Polar metabolites of mouse soleus muscle on a control diet (HILIC positive mode) [1-105 of 211]

The soleus is a slow-twitch, oxidative calf muscle that relies heavily on fatty acid oxidation. It was collected from young adult male C57BL/6J mice fed a purified control diet, as the reference group in a study of methionine and cysteine restriction. Ground frozen tissue was extracted with cold methanol, acetonitrile and water and measured by hydrophilic interaction chromatography with positive-ion mass spectrometry.

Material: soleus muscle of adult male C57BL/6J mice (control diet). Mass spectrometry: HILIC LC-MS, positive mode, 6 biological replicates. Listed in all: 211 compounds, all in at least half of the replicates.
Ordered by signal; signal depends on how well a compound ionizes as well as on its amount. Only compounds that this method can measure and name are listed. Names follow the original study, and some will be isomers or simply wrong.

Rank	Compound
1	Creatine
2	Carnitine
3	Taurine
4	Acetylcarnitine
5	Glycerophosphocholine
6	Phosphocreatine
7	Anserine or Homocarnosine
8	4-Trimethylammoniobutanoic acid
9	Betaine
10	Glutamine
11	CAR 18:1
12	CAR 16:0
13	CAR 4:0
14	CAR 18:2
15	ATP
16	Glutamic acid
17	Adenosine
18	CAR 12:0
19	CAR 16:1
20	CAR 6:0
21	CAR 14:0
22	NAD+
23	Arginine
24	CAR 10:0
25	Nicotinamide
26	CAR 14:1
27	Alanine
28	CAR 8:0
29	CAR 14:2
30	Creatinine
31	IMP
32	Citrulline
33	CAR 3:0
34	Acetylcholine
35	AMP
36	Proline
37	CAR 18:0
38	CAR 16:2
39	Trimethylamine N-oxide
40	Hexose phosphate
41	Glycerol 3-phosphate
42	Aspartic acid
43	Phosphorylcholine
44	5'-Methylthioadenosine
45	3-Methylglutaconic acid
46	Dihydrouracil
47	Phenylalanine
48	ADP
49	Lysine
50	Hypoxanthine
51	Taurocyamine
52	Trigonelline
53	N-Methyl-D-aspartic acid
54	Betaine aldehyde
55	CAR 5:0
56	ADP-ribose
57	Adenine
58	Phosphoethanolamine
59	Methylhistidine
60	FA 18:3
61	Oleoyl ethanolamide
62	1-Aminocyclopropanecarboxylic acid
63	CAR 8:1
64	Sphingosine 20:1
65	FA 20:2
66	Lumichrome
67	Sphingosine
68	Asparagine
69	beta-Alanine
70	3-Phosphoglyceric acid or 2-Phosphoglyceric acid
71	Serine
72	CAR 10:2
73	Homoserine
74	FA 20:1
75	Thymine
76	UDP-N-acetylglucosamine
77	N-Palmitoyl taurine
78	FA 22:3
79	N-Oleoyl taurine
80	3-Hydroxyanthranilic acid
81	Glutathione disulfide
82	CAR 10:3
83	N-Linoleoyl taurine
84	CAR 15:0
85	N-Stearoyl taurine
86	N-Lignoceryl taurine
87	5-Aminolevulinic acid or Propionylglycine
88	CDP-ethanolamine
89	Glutathione
90	Pipecolic acid
91	Glucosamine 6-phosphate
92	GMP
93	FA 18:4
94	UTP
95	FAD
96	N-Acetylaspartylglutamic acid
97	Fucose 1-phosphate
98	NADP+
99	FA 18:2
100	CMP
101	UDP
102	FA 18:1
103	N-alpha-Acetylarginine
104	Pantothenic acid
105	Cytosine

Creatine, carnitine, taurine and acetylcarnitine dominate, and carnitine together with a broad series of acylcarnitines fits the fat-burning character of this muscle. Anserine or homocarnosine sits well below creatine and taurine, consistent with the lower histidine-dipeptide content typical of slow fibres.